## Inositol 1,4,5-trisphosphate receptor type 3 (ITPR3), Canis lupus

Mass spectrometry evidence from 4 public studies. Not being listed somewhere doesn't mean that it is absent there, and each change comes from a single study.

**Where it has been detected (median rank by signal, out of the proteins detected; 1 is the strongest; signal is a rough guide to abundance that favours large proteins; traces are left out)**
- endothelial colony-forming cells	no. 670 of 7200 (1 study)
- MDCK cells (Canis lupus familiaris with Influenza A virus)	no. 470 of 1300 (1 study)
- SI-6 cells (Canis lupus familiaris with Influenza A virus)	no. 550 of 1300 (1 study)
- mammary tumor	no. 1100 of 2000 (1 study)

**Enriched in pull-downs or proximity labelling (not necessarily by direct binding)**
- anti-GFP pull-downs from MDCK-C7 cells expressing tagged human claudins or GFP | claudin 1 pull-down vs GFP alone | 2.2-fold (n=4)
- anti-GFP pull-downs from MDCK-C7 cells expressing tagged human claudins or GFP | claudin 14 pull-down vs GFP alone | 2-fold (n=4)
- anti-GFP pull-downs from MDCK-C7 cells expressing tagged human claudins or GFP | claudin 15 pull-down vs GFP alone | 2.3-fold (n=4)
- anti-GFP pull-downs from MDCK-C7 cells expressing tagged human claudins or GFP | claudin 18.1 pull-down vs GFP alone | 2.5-fold (n=4); this study has 4 more such comparisons